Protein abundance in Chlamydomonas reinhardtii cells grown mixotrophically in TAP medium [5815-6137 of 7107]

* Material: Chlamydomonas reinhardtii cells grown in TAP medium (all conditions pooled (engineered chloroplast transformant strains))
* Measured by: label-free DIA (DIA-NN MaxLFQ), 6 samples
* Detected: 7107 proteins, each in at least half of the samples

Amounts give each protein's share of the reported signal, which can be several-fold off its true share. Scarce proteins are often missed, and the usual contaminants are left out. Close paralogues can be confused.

* Uncharacterized protein (CHLRE_10g418800v5) — 3.6 ppm
* Uncharacterized protein (CHLRE_09g397327v5) — 3.6 ppm
* Uncharacterized protein (CHLRE_10g426450v5) — 3.6 ppm
* Nicotinate-nucleotide pyrophosphorylase [carboxylating] (CHLRE_02g141200v5) — 3.6 ppm
* SAC domain-containing protein (CHLRE_18g748497v5) — 3.6 ppm
* Guanylate cyclase domain-containing protein (CHLRE_03g202350v5) — 3.6 ppm
* C3H1-type domain-containing protein (CHLRE_01g008100v5) — 3.6 ppm
* Uncharacterized protein (CHLRE_13g606700v5) — 3.6 ppm
* Uncharacterized protein (CHLRE_09g387356v5) — 3.6 ppm
* Kinesin motor domain-containing protein (CHLRE_17g741750v5) — 3.6 ppm
* Serine aminopeptidase S33 domain-containing protein (CHLRE_03g146287v5) — 3.6 ppm
* Uncharacterized protein (CHLRE_01g014450v5) — 3.6 ppm
* Secondary thiamine-phosphate synthase enzyme (CHLRE_17g739300v5) — 3.6 ppm
* DRBM domain-containing protein (CHLRE_03g199550v5) — 3.6 ppm
* Guanylate cyclase domain-containing protein (CHLRE_06g257400v5) — 3.6 ppm
* Pherophorin domain-containing protein (CHLRE_02g095095v5) — 3.6 ppm
* AAA+ ATPase domain-containing protein (CHLRE_09g396139v5) — 3.5 ppm
* FAD dependent oxidoreductase domain-containing protein (CHLRE_06g310950v5) — 3.5 ppm
* RING-type E3 ubiquitin transferase (CHLRE_03g178550v5) — 3.5 ppm
* C2H2-type domain-containing protein (CHLRE_09g416500v5) — 3.5 ppm
* N-acetyltransferase domain-containing protein (CHLRE_17g742350v5) — 3.5 ppm
* Uncharacterized protein (CHLRE_01g041850v5) — 3.5 ppm
* Uncharacterized protein (CHLRE_02g074250v5) — 3.5 ppm
* Hydroxyproline-rich cell wall protein (CHLRE_16g693601v5) — 3.5 ppm
* Uncharacterized protein (CHLRE_01g040600v5) — 3.5 ppm
* F-box domain-containing protein (CHLRE_10g420537v5) — 3.5 ppm
* E3 UFM1-protein ligase 1 homolog (CHLRE_16g686650v5) — 3.5 ppm
* Right handed beta helix domain-containing protein (CHLRE_01g023500v5) — 3.5 ppm
* Uncharacterized protein (CHLRE_17g728150v5) — 3.5 ppm
* Uncharacterized protein (CHLRE_11g481093v5) — 3.5 ppm
* Cilia- and flagella-associated protein 65 (CFAP65) — 3.5 ppm
* Glycosyl transferase CAP10 domain-containing protein (CHLRE_13g580950v5) — 3.5 ppm
* Actin-related protein 6 (CHLRE_08g382590v5) — 3.5 ppm
* Uncharacterized protein (CHLRE_01g053250v5) — 3.5 ppm
* Rab-GAP TBC domain-containing protein (CHLRE_17g727450v5) — 3.5 ppm
* Uncharacterized protein (CHLRE_08g375050v5) — 3.5 ppm
* Plastid lipid-associated protein/fibrillin conserved domain-containing protein (CHLRE_06g288850v5) — 3.5 ppm
* Uncharacterized protein (CHLRE_02g087350v5) — 3.5 ppm
* SGNH hydrolase-type esterase domain-containing protein (CHLRE_02g078000v5) — 3.5 ppm
* Uncharacterized protein (CHLRE_06g263800v5) — 3.5 ppm
* Uncharacterized protein (CHLRE_03g157950v5) — 3.5 ppm
* Transmembrane protein (CHLRE_08g367900v5) — 3.5 ppm
* RAP domain-containing protein (CHLRE_15g640350v5) — 3.5 ppm
* Guanylate cyclase domain-containing protein (CHLRE_01g053450v5) — 3.5 ppm
* Protein kinase domain-containing protein (CHLRE_12g484800v5) — 3.5 ppm
* Protein kinase domain-containing protein (CHLRE_04g220050v5) — 3.5 ppm
* SRCR domain-containing protein (CHLRE_08g383400v5) — 3.5 ppm
* Uncharacterized protein (CHLRE_12g546600v5) — 3.5 ppm
* Probable magnesium transporter (CHLRE_12g523100v5) — 3.5 ppm
* Glycosyltransferase (CHLRE_08g358568v5) — 3.5 ppm
* Uncharacterized protein (CHLRE_12g536150v5) — 3.5 ppm
* Na(+)/K(+)-exchanging ATPase (CHLRE_06g263950v5) — 3.5 ppm
* Uncharacterized protein (CHLRE_02g099300v5) — 3.5 ppm
* Guanylate cyclase domain-containing protein (CHLRE_13g574400v5) — 3.5 ppm
* histidine kinase (CHLRE_02g074150v5) — 3.5 ppm
* Uncharacterized protein (CHLRE_18g748897v5) — 3.5 ppm, detected in 5 of 6
* Polymerase nucleotidyl transferase domain-containing protein (CHLRE_12g552650v5) — 3.4 ppm
* Uncharacterized protein (CHLRE_02g110050v5) — 3.4 ppm
* Uncharacterized protein (CHLRE_06g284500v5) — 3.4 ppm, detected in 5 of 6
* Pentacotripeptide-repeat region of PRORP domain-containing protein (CHLRE_16g649800v5) — 3.4 ppm
* SMP-LTD domain-containing protein (CHLRE_06g285700v5) — 3.4 ppm, detected in 5 of 6
* DUF1254 domain-containing protein (CHLRE_01g003475v5) — 3.4 ppm, detected in 4 of 6
* DUF3730 domain-containing protein (CHLRE_01g010650v5) — 3.4 ppm
* RNA helicase (CHLRE_12g513701v5) — 3.4 ppm
* Calcineurin-like phosphoesterase domain-containing protein (CHLRE_17g729650v5) — 3.4 ppm, detected in 5 of 6
* Protein kinase domain-containing protein (CHLRE_07g341700v5) — 3.4 ppm
* Mediator complex subunit 15 KIX domain-containing protein (CHLRE_09g397150v5) — 3.4 ppm
* Uncharacterized protein (CHLRE_03g205921v5) — 3.4 ppm
* Uncharacterized protein (CHLRE_17g733702v5) — 3.4 ppm
* Uncharacterized protein (CHLRE_08g376850v5) — 3.4 ppm
* Chromosome transmission fidelity protein 8 (CHLRE_06g281750v5) — 3.4 ppm
* Protein kinase domain-containing protein (CHLRE_09g388875v5) — 3.4 ppm
* Uncharacterized protein (CHLRE_10g432301v5) — 3.4 ppm
* DUF7781 domain-containing protein (CHLRE_10g429850v5) — 3.4 ppm, detected in 5 of 6
* Uncharacterized protein (CHLRE_03g208161v5) — 3.4 ppm
* Oxysterol binding protein (CHLRE_16g670050v5) — 3.4 ppm
* Magnesium transporter (CHLRE_01g032800v5) — 3.4 ppm
* Kinesin motor domain-containing protein (CHLRE_16g672497v5) — 3.4 ppm
* Uncharacterized protein (CHLRE_03g143827v5) — 3.4 ppm
* Uncharacterized protein (CHLRE_08g360100v5) — 3.4 ppm, detected in 5 of 6
* Heme oxygenase (CHLRE_11g467753v5) — 3.4 ppm, detected in 5 of 6
* SET domain-containing protein (CHLRE_07g352600v5) — 3.4 ppm
* Uncharacterized protein (CHLRE_01g031450v5) — 3.4 ppm
* Cytochrome P450 (CHLRE_07g356250v5) — 3.4 ppm
* MYND-type domain-containing protein (CHLRE_03g206593v5) — 3.4 ppm
* Fe2OG dioxygenase domain-containing protein (CHLRE_13g576800v5) — 3.4 ppm
* Uncharacterized protein (CHLRE_03g168750v5) — 3.4 ppm
* F-box domain-containing protein (CHLRE_01g048300v5) — 3.4 ppm
* Uncharacterized protein (CHLRE_08g364850v5) — 3.4 ppm
* PIH1 N-terminal domain-containing protein (CHLRE_10g467050v5) — 3.3 ppm
* Polymerase nucleotidyl transferase domain-containing protein (CHLRE_14g612150v5) — 3.3 ppm
* Uncharacterized protein (CHLRE_12g489350v5) — 3.3 ppm
* Uncharacterized protein (CHLRE_06g292100v5) — 3.3 ppm
* Leucine-rich repeat-containing protein ODA7 (ODA7) — 3.3 ppm
* EGF-like domain-containing protein (CHLRE_06g278220v5) — 3.3 ppm
* G-patch domain-containing protein (CHLRE_11g467591v5) — 3.3 ppm
* BHLH domain-containing protein (CHLRE_02g109683v5) — 3.3 ppm
* Uncharacterized protein (CHLRE_08g385300v5) — 3.3 ppm
* Argonaute-like protein (CHLRE_02g141050v5) — 3.3 ppm
* Kinesin motor domain-containing protein (CHLRE_01g049650v5) — 3.3 ppm
* Uncharacterized protein (CHLRE_08g381483v5) — 3.3 ppm
* F-box domain-containing protein (CHLRE_08g369650v5) — 3.3 ppm
* Uncharacterized protein (CHLRE_16g692300v5) — 3.3 ppm
* Transcription factor TFIIIB component B'' Myb domain-containing protein (CHLRE_15g640800v5) — 3.3 ppm
* Uncharacterized protein (CHLRE_12g523800v5) — 3.3 ppm
* Uncharacterized protein (CHLRE_01g048550v5) — 3.3 ppm
* Cytochrome b5 heme-binding domain-containing protein (CHLRE_13g571450v5) — 3.3 ppm
* Uncharacterized protein (CHLRE_02g147750v5) — 3.3 ppm
* DUF262 domain-containing protein (CHLRE_06g306150v5) — 3.3 ppm
* BTB domain-containing protein (CHLRE_13g585250v5) — 3.3 ppm
* Uncharacterized protein (CHLRE_14g630811v5) — 3.3 ppm
* J domain-containing protein (CHLRE_07g318900v5) — 3.3 ppm
* Dynein-1-beta heavy chain, flagellar inner arm I1 complex (DHC10) — 3.3 ppm
* Nucleotide-diphospho-sugar transferase domain-containing protein (CHLRE_16g667700v5) — 3.3 ppm
* VASt domain-containing protein (CHLRE_07g326500v5) — 3.3 ppm
* Polymerase nucleotidyl transferase domain-containing protein (CHLRE_17g720750v5) — 3.3 ppm
* Rab-GAP TBC domain-containing protein (CHLRE_12g486400v5) — 3.3 ppm
* Nucleotide-diphospho-sugar transferase domain-containing protein (CHLRE_09g414300v5) — 3.3 ppm
* Uncharacterized protein (CHLRE_15g640150v5) — 3.3 ppm
* Coiled-coil domain-containing protein 153 (CHLRE_03g156300v5) — 3.2 ppm
* peptide-methionine (S)-S-oxide reductase (CHLRE_06g257650v5) — 3.2 ppm
* Rad4 beta-hairpin domain-containing protein (CHLRE_12g557400v5) — 3.2 ppm, detected in 5 of 6
* Guanylate cyclase domain-containing protein (CHLRE_11g479000v5) — 3.2 ppm, detected in 4 of 6
* ERD4-related membrane protein (CHLRE_17g738150v5) — 3.2 ppm
* Smr domain-containing protein (CHLRE_12g547950v5) — 3.2 ppm
* CobW C-terminal domain-containing protein (CHLRE_07g329250v5) — 3.2 ppm
* Kinesin motor domain-containing protein (CHLRE_10g463026v5) — 3.2 ppm
* Uncharacterized protein (CHLRE_06g266416v5) — 3.2 ppm
* N-acetyltransferase domain-containing protein (CHLRE_01g009550v5) — 3.2 ppm
* non-specific serine/threonine protein kinase (CHLRE_16g666200v5) — 3.2 ppm
* Uncharacterized protein (CHLRE_08g368100v5) — 3.2 ppm
* CID domain-containing protein (CHLRE_06g265602v5) — 3.2 ppm
* Class II aldolase/adducin N-terminal domain-containing protein (CHLRE_02g078912v5) — 3.2 ppm
* NER endonuclease (UVS9) — 3.2 ppm
* SRCR domain-containing protein (CHLRE_06g306900v5) — 3.2 ppm
* RING-type domain-containing protein (CHLRE_05g231050v5) — 3.2 ppm
* RWP-RK domain-containing protein (CHLRE_03g177700v5) — 3.2 ppm
* Histone deacetylase domain-containing protein (CHLRE_03g160000v5) — 3.2 ppm
* Uncharacterized protein (CHLRE_13g586750v5) — 3.2 ppm
* Uncharacterized protein (CHLRE_01g018350v5) — 3.2 ppm
* Uncharacterized protein (CHLRE_05g237150v5) — 3.2 ppm
* Protein kinase domain-containing protein (CHLRE_09g393650v5) — 3.2 ppm
* poly(A)-specific ribonuclease (CHLRE_12g504000v5) — 3.2 ppm
* Intraflagellar transport protein 25 (IFT25) — 3.2 ppm
* PB1 domain-containing protein (CHLRE_06g305150v5) — 3.2 ppm
* protein-tyrosine sulfotransferase (CHLRE_10g465450v5) — 3.2 ppm
* Bromo domain-containing protein (CHLRE_07g331050v5) — 3.2 ppm
* arginyltransferase (CHLRE_13g580600v5) — 3.2 ppm
* phytol kinase (CHLRE_01g002100v5) — 3.2 ppm
* Uncharacterized protein (CHLRE_03g178050v5) — 3.2 ppm
* SRCR domain-containing protein (CHLRE_04g219050v5) — 3.2 ppm
* Kinesin motor domain-containing protein (CHLRE_17g741350v5) — 3.2 ppm
* FH2 domain-containing protein (CHLRE_05g232900v5) — 3.2 ppm
* Transcription initiation factor TFIID subunit 12 domain-containing protein (CHLRE_12g530700v5) — 3.2 ppm
* Tyrosine-protein kinase ephrin type A/B receptor-like domain-containing protein (CHLRE_12g513350v5) — 3.2 ppm
* Protein-serine/threonine kinase (PDK1m) — 3.2 ppm
* Protein kinase domain-containing protein (CHLRE_16g683650v5) — 3.2 ppm
* Endonuclease V (CHLRE_07g346100v5) — 3.2 ppm
* Uncharacterized protein (CHLRE_16g681200v5) — 3.2 ppm
* C-type lectin domain-containing protein (CHLRE_01g024650v5) — 3.2 ppm
* Dynein regulatory complex subunit 5 (DRC5) — 3.2 ppm
* Cation-transporting P-type ATPase N-terminal domain-containing protein (CHLRE_11g467795v5) — 3.2 ppm
* Guanylate cyclase domain-containing protein (CHLRE_12g527700v5) — 3.1 ppm
* SAYSvFN domain-containing protein (CHLRE_12g533400v5) — 3.1 ppm, detected in 4 of 6
* Uncharacterized protein (CHLRE_14g618250v5) — 3.1 ppm
* Fungal lipase-like domain-containing protein (CHLRE_09g391838v5) — 3.1 ppm
* Uncharacterized protein (CHLRE_16g682850v5) — 3.1 ppm
* ABC transporter domain-containing protein (CHLRE_05g234400v5) — 3.1 ppm
* Uncharacterized protein (CHLRE_07g352450v5) — 3.1 ppm
* Adenosylcobinamide-GDP ribazoletransferase (CHLRE_01g036950v5) — 3.1 ppm
* Protease Do-like PDZ domain-containing protein (CHLRE_03g203730v5) — 3.1 ppm
* Calponin-homology (CH) domain-containing protein (CHLRE_17g704300v5) — 3.1 ppm
* Uncharacterized protein (CHLRE_10g442300v5) — 3.1 ppm
* Pherophorin domain-containing protein (CHLRE_03g192250v5) — 3.1 ppm
* Fungal lipase-like domain-containing protein (CHLRE_16g688700v5) — 3.1 ppm
* HhH-GPD domain-containing protein (CHLRE_17g732050v5) — 3.1 ppm
* 5'-nucleotidase (CHLRE_03g180550v5) — 3.1 ppm
* SRCR domain-containing protein (CHLRE_10g458850v5) — 3.1 ppm
* Uncharacterized protein (CHLRE_02g095073v5) — 3.1 ppm
* Uncharacterized protein (CHLRE_09g386754v5) — 3.1 ppm
* Uncharacterized protein (CHLRE_07g322650v5) — 3.1 ppm
* SGNH hydrolase-type esterase domain-containing protein (CHLRE_01g023250v5) — 3.1 ppm
* Oxidized purine nucleoside triphosphate hydrolase (CHLRE_12g528500v5) — 3.1 ppm
* Uncharacterized protein (CHLRE_09g390400v5) — 3.1 ppm
* Choline transporter-like protein (CHLRE_14g617800v5) — 3.1 ppm
* VHS domain-containing protein (CHLRE_04g218600v5) — 3.1 ppm
* VWFA domain-containing protein (CHLRE_03g161800v5) — 3.1 ppm
* Uncharacterized protein (CHLRE_01g029550v5) — 3.1 ppm
* Ion transport domain-containing protein (CHLRE_10g434600v5) — 3.1 ppm
* phosphoglucomutase (alpha-D-glucose-1,6-bisphosphate-dependent) (CHLRE_03g144707v5) — 3.1 ppm
* Uncharacterized protein (CHLRE_04g225000v5) — 3.1 ppm
* Uncharacterized protein (CHLRE_11g480200v5) — 3.1 ppm
* Uncharacterized protein (CHLRE_06g257700v5) — 3.1 ppm
* TIR domain-containing protein (CHLRE_01g054550v5) — 3.1 ppm
* Uncharacterized protein mtA4 (mtA4) — 3.1 ppm
* Uncharacterized protein (CHLRE_03g212305v5) — 3.1 ppm
* Uncharacterized protein (CHLRE_13g589750v5) — 3.1 ppm
* Leucine carboxyl methyltransferase 2 (CHLRE_14g626634v5) — 3.1 ppm
* F-box domain-containing protein (CHLRE_15g640101v5) — 3.1 ppm
* Uncharacterized protein (CHLRE_09g399626v5) — 3 ppm
* Uncharacterized protein (CHLRE_09g411700v5) — 3 ppm
* ATP-dependent Clp protease proteolytic subunit (CHLRE_12g521450v5) — 3 ppm
* Bardet-biedl syndrome 7 protein (CHLRE_01g043750v5) — 3 ppm
* Uncharacterized protein (CHLRE_07g355250v5) — 3 ppm
* Uncharacterized protein (CHLRE_04g225650v5) — 3 ppm
* O-fucosyltransferase family protein (CHLRE_13g588850v5) — 3 ppm
* Thioredoxin domain-containing protein (CHLRE_01g027450v5) — 3 ppm
* Cryptochrome DASH (CHLRE_02g078939v5) — 3 ppm
* Dickkopf N-terminal cysteine-rich domain-containing protein (CHLRE_02g099950v5) — 3 ppm
* NAD(P)-binding domain-containing protein (CHLRE_13g608000v5) — 3 ppm
* SAM-dependent MTase RsmB/NOP-type domain-containing protein (CHLRE_11g476450v5) — 3 ppm
* THIF-type NAD/FAD binding fold domain-containing protein (CHLRE_14g622550v5) — 3 ppm
* DOT1 domain-containing protein (CHLRE_08g365550v5) — 3 ppm
* Glyoxal or galactose oxidase (CHLRE_06g278252v5) — 3 ppm
* Uncharacterized protein (CHLRE_02g104150v5) — 3 ppm
* Nucleotide-diphospho-sugar transferase domain-containing protein (CHLRE_06g311500v5) — 3 ppm
* Uncharacterized protein (CHLRE_09g392430v5) — 3 ppm, detected in 5 of 6
* Protein transport protein SEC23 (CHLRE_10g447350v5) — 3 ppm, detected in 5 of 6
* poly(A)-specific ribonuclease (CHLRE_11g475900v5) — 3 ppm, detected in 5 of 6
* RING-type E3 ubiquitin transferase (CHLRE_02g109000v5) — 3 ppm
* BING4 C-terminal domain-containing protein (CHLRE_12g502800v5) — 3 ppm
* Molybdate-anion transporter (CHLRE_16g695500v5) — 3 ppm
* GH18 domain-containing protein (CHLRE_02g112400v5) — 3 ppm
* Putative D-lactate dehydrogenase (CHLRE_07g324550v5) — 3 ppm, detected in 5 of 6
* Uncharacterized protein (CHLRE_14g617250v5) — 3 ppm
* Uncharacterized protein (CHLRE_11g467580v5) — 3 ppm
* Uncharacterized protein (CHLRE_09g394917v5) — 3 ppm
* Thiol-disulfide oxidoreductase DCC (CHLRE_14g622750v5) — 3 ppm
* AAA+ ATPase domain-containing protein (CHLRE_16g685450v5) — 3 ppm
* Ion transport domain-containing protein (CHLRE_16g667350v5) — 3 ppm
* Uncharacterized protein (CHLRE_09g390912v5) — 3 ppm
* HTH OST-type domain-containing protein (CHLRE_02g082600v5) — 3 ppm
* Hexosyltransferase (CHLRE_10g422450v5) — 3 ppm, detected in 4 of 6
* RING-type domain-containing protein (CHLRE_06g278091v5) — 3 ppm
* LisH domain-containing protein (CHLRE_01g002700v5) — 3 ppm
* Uncharacterized protein (CHLRE_10g459250v5) — 2.9 ppm
* Anamorsin homolog (CHLRE_11g475350v5) — 2.9 ppm
* MYND-type domain-containing protein (CHLRE_17g740000v5) — 2.9 ppm, detected in 5 of 6
* Diaminopimelate decarboxylase (CHLRE_16g675900v5) — 2.9 ppm
* Flagella associated protein 234 (FAP234) — 2.9 ppm
* Nucleolar pre-ribosomal-associated protein 1 N-terminal domain-containing protein (CHLRE_02g074300v5) — 2.9 ppm
* Uncharacterized protein (CHLRE_03g202750v5) — 2.9 ppm
* Axonemal inner arm dynein I1/f subunit (FAP120) — 2.9 ppm
* [histone H3]-lysine(4) N-trimethyltransferase (CHLRE_11g475950v5) — 2.9 ppm
* SAM domain-containing protein (CHLRE_03g174900v5) — 2.9 ppm
* Sulfotransferase (CHLRE_17g725950v5) — 2.9 ppm, detected in 5 of 6
* Uncharacterized protein (CHLRE_16g692000v5) — 2.9 ppm
* DNA helicase (CHLRE_15g634701v5) — 2.9 ppm
* Prolyl 4-hydroxylase alpha subunit Fe(2+) 2OG dioxygenase domain-containing protein (CHLRE_13g592550v5) — 2.9 ppm
* Formin-like protein (CHLRE_03g166700v5) — 2.9 ppm
* Peroxin-3 (CHLRE_14g618450v5) — 2.9 ppm
* Uncharacterized protein (CHLRE_17g704901v5) — 2.9 ppm
* Uncharacterized protein (CHLRE_04g228550v5) — 2.9 ppm
* EF-hand domain-containing protein (CHLRE_07g313850v5) — 2.9 ppm
* Uncharacterized protein (CHLRE_17g742150v5) — 2.9 ppm
* Uncharacterized protein (CHLRE_06g301450v5) — 2.9 ppm
* Ubiquitin-like protease family profile domain-containing protein (CHLRE_06g278197v5) — 2.9 ppm
* Uncharacterized protein (CHLRE_16g668700v5) — 2.9 ppm
* SET domain-containing protein (CHLRE_06g278216v5) — 2.9 ppm
* Uncharacterized protein (CHLRE_09g386759v5) — 2.9 ppm
* UspA domain-containing protein (CHLRE_03g211521v5) — 2.9 ppm, detected in 5 of 6
* ABC transporter domain-containing protein (CHLRE_16g693203v5) — 2.9 ppm
* Timeless N-terminal domain-containing protein (CHLRE_06g284850v5) — 2.9 ppm
* DM2 domain-containing protein (CHLRE_10g448700v5) — 2.9 ppm
* Flagellar associated protein (CHLRE_09g400923v5) — 2.9 ppm
* Uncharacterized protein (CHLRE_17g699950v5) — 2.9 ppm
* Rab-GAP TBC domain-containing protein (CHLRE_03g195700v5) — 2.9 ppm
* Fe2OG dioxygenase domain-containing protein (CHLRE_06g278198v5) — 2.9 ppm
* non-specific serine/threonine protein kinase (CHLRE_08g371052v5) — 2.9 ppm
* Protein kinase domain-containing protein (CHLRE_08g385000v5) — 2.9 ppm
* Uncharacterized protein (CHLRE_03g158550v5) — 2.9 ppm
* EGF-like domain-containing protein (CHLRE_07g325050v5) — 2.9 ppm
* Uncharacterized protein (CHLRE_08g365000v5) — 2.9 ppm
* Cilia- and flagella-associated protein 46 (CFAP46) — 2.9 ppm, detected in 5 of 6
* FACT complex subunit SSRP1 (CHLRE_02g089850v5) — 2.9 ppm
* GDP-Man:Man(3)GlcNAc(2)-PP-Dol alpha-1,2-mannosyltransferase (CHLRE_01g058521v5) — 2.9 ppm
* Uncharacterized protein (CHLRE_07g325733v5) — 2.9 ppm, detected in 5 of 6
* FAD-binding domain-containing protein (CHLRE_12g531250v5) — 2.9 ppm
* C2 domain-containing protein (CHLRE_13g571400v5) — 2.9 ppm
* GBF-interacting protein 1 N-terminal domain-containing protein (CHLRE_09g397549v5) — 2.9 ppm
* Uncharacterized protein (CHLRE_16g681354v5) — 2.9 ppm
* Protein kinase domain-containing protein (CHLRE_11g467720v5) — 2.9 ppm
* Uncharacterized protein (CHLRE_16g661588v5) — 2.9 ppm
* Flagellar associated protein (CHLRE_12g554400v5) — 2.9 ppm
* Uncharacterized protein (CHLRE_06g278233v5) — 2.9 ppm
* Glutathione peroxidase (CHLRE_03g197750v5) — 2.8 ppm
* Matrix metalloprotease 2 (mmp2) — 2.8 ppm
* UBC core domain-containing protein (CHLRE_08g383702v5) — 2.8 ppm
* Flagellar associated protein (CHLRE_06g270800v5) — 2.8 ppm
* Uncharacterized protein (CHLRE_04g214545v5) — 2.8 ppm
* DJ-1/PfpI domain-containing protein (CHLRE_10g428950v5) — 2.8 ppm
* DNA mismatch repair proteins mutS family domain-containing protein (CHLRE_01g014800v5) — 2.8 ppm
* RING-type E3 ubiquitin transferase (CHLRE_03g163850v5) — 2.8 ppm
* Radial spoke protein 11 (PF25) — 2.8 ppm
* START domain-containing protein (CHLRE_10g430300v5) — 2.8 ppm
* N-acetyltransferase domain-containing protein (CHLRE_03g184151v5) — 2.8 ppm
* RNA polymerase-associated protein LEO1 (CHLRE_16g694204v5) — 2.8 ppm
* C3H1-type domain-containing protein (CHLRE_24g755647v5) — 2.8 ppm
* Uncharacterized protein (CHLRE_12g505700v5) — 2.8 ppm
* CHY-type domain-containing protein (CHLRE_15g641750v5) — 2.8 ppm
* histone deacetylase (CHLRE_08g358555v5) — 2.8 ppm
* Uncharacterized protein (CHLRE_10g435900v5) — 2.8 ppm
* F-box domain-containing protein (CHLRE_13g569900v5) — 2.8 ppm
* Uncharacterized protein (CHLRE_12g533850v5) — 2.8 ppm
* Protein kinase domain-containing protein (CHLRE_09g416400v5) — 2.8 ppm
* F-box domain-containing protein (CHLRE_06g295001v5) — 2.8 ppm
* WHEP-TRS domain-containing protein (CHLRE_16g686350v5) — 2.8 ppm
* Uncharacterized protein (CHLRE_02g079250v5) — 2.8 ppm
* Cyanobacterial aminoacyl-tRNA synthetase CAAD domain-containing protein (CHLRE_10g433950v5) — 2.8 ppm
* Uncharacterized protein (CHLRE_11g475600v5) — 2.8 ppm
* Non-specific serine/threonine protein kinase (CHLRE_10g418900v5) — 2.8 ppm
* Calpain catalytic domain-containing protein (CHLRE_10g448850v5) — 2.8 ppm
* F-box domain-containing protein (CHLRE_08g373650v5) — 2.8 ppm
* Flagellar associated protein (CHLRE_10g460466v5) — 2.8 ppm
* Agmatine deiminase (CHLRE_01g053300v5) — 2.8 ppm
* Serine-threonine/tyrosine-protein kinase catalytic domain-containing protein (CHLRE_17g708050v5) — 2.8 ppm
* Subunit of axonemal inner dynein (p38) — 2.8 ppm
* FHA domain-containing protein (CHLRE_09g390430v5) — 2.8 ppm
* Uncharacterized protein (CHLRE_12g551700v5) — 2.8 ppm
* protein-serine/threonine phosphatase (CHLRE_02g102950v5) — 2.8 ppm
* Polymerase nucleotidyl transferase domain-containing protein (CHLRE_09g410500v5) — 2.8 ppm
* calcium/calmodulin-dependent protein kinase (CHLRE_13g564500v5) — 2.8 ppm
* SET domain-containing protein (CHLRE_16g671825v5) — 2.8 ppm